== Danio rerio sntb2 (Beta-2-syntrophin) ==

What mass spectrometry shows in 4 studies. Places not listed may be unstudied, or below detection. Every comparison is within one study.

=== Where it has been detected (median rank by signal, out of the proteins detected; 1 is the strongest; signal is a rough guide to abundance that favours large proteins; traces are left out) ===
• medulla oblongata  no. 300 of 580 (1 study)
• atrium  no. 1400 of 5300 (1 study)
• ventricle  no. 1400 of 5000 (1 study)
• liver  no. 3100 of 5200 (1 study)
• PAC2 cells  no. 3700 of 6400 (1 study)

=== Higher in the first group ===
• day 28 (late stationary phase) vs day 4 (early exponential phase) [zebrafish PAC2 embryonic cell line cultured cells]: 2x (n=3)
• day 18 (early stationary phase) vs day 7 (mid-exponential phase) [zebrafish PAC2 embryonic cell line cultured cells]: 1.8x (n=3)